Title: BEGAIN (Brain-enriched guanylate kinase-associated protein), Homo sapiens

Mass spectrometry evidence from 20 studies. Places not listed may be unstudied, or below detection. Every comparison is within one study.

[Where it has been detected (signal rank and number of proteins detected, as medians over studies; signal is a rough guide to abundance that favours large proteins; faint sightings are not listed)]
* CA1 region of hippocampus	#1500 of 5300 (1 study)
* A431 cells	#1500 of 2400 (1 study)
* Mast97 cells	#2900 of 8700 (1 study)
* skin-derived mast cells	#2100 of 4100 (1 study)
* prefrontal cortex	#3000 of 8500 (1 study)
* hippocampus	#2500 of 4700 (2 studies, 2300 to 2700)
* MAST109 cells	#3700 of 8700 (1 study)
* PANC-1 cells	#3600 of 7200 (2 studies, 2700 to 4500)
* SH-SY5Y cells	#4500 of 8700 (1 study)
* lentoid bodies	#5100 of 8700 (1 study)
* KCNR cells	#5600 of 8700 (1 study)

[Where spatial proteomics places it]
* plasma membrane (UniProt gives cytoplasm and membrane)	THP-1 cells

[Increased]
* passage 0 vs day 17 of differentiation, in human induced pluripotent stem cells differentiated into keratinocytes in culture: quantified only in Passage 0 (n=5)

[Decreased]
* ALKAL2 with lorlatinib vs ALKAL2 alone, 24 h, in human NB1 neuroblastoma cells: 1.9× (n=2)
* RMC-7977 (168 h) vs DMSO, in human PANC-1 pancreatic cancer cells: 2.1× (n=3)

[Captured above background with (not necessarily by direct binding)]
* HA-miniTurboID-DPP9 S730A pull-down vs cells without bait, both with thapsigargin, in streptavidin pull-downs of biotinylated proteins from human HEK293 DPP9 knockout Flp-In T-REx cells: quantified only in mTB-DPP9 S730A bait (n=2)

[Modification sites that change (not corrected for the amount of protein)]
* S246 phosphorylation (Q9BUH8): Salmonella infection (30 min) vs uninfected, in human HCT116 cells: 2.2× lower (n=3)
* S246 phosphorylation (Q9BUH8): tamoxifen-resistant (TAMR) vs parental, both serum-starved and unstimulated, in human MCF7 breast cancer cells: 9.3× lower (n=3)
* S246 phosphorylation (Q9BUH8): 4 days vs 0 min of differentiation, in human pluripotent stem cells differentiating into cerebral organoids: 1.8× higher (n=4)
* S455 phosphorylation (Q9BUH8): MRTX1257 (24 h) vs DMSO, in human MIA PaCa-2 pancreatic cancer cells: 1.4× lower (n=4)
* S455 phosphorylation (Q9BUH8): vvDD-IL2 vaccinia virus infection vs mock, in human PANC-1 pancreatic carcinoma cells: 1.6× lower (n=4)
* S465 phosphorylation (Q9BUH8): vvDD-IL2 vaccinia virus infection vs mock, in human PANC-1 pancreatic carcinoma cells: 1.5× lower (n=4)
* S502 phosphorylation (Q9BUH8): additional 10% serum (10 min) vs untreated, in human SU-DHL-4 cells: 45× lower (n=4)
* S563 phosphorylation (Q9BUH8): MRTX1257 (24 h) vs DMSO, in human MIA PaCa-2 pancreatic cancer cells: 1.3× lower (n=4)
* Y343 phosphorylation (Q9BUH8): additional 10% serum (10 min) vs untreated, in human SU-DHL-4 cells: 55× higher (n=4)